# CE 26:3

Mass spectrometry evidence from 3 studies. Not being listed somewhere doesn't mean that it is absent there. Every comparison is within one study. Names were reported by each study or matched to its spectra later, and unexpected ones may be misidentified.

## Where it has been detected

CMT27 cells (Canis lupus familiaris) [1 study]
Hep3B cells (Homo sapiens) [1 study]
adrenal gland (Mus musculus) [1 study]
testis (Mus musculus) [1 study]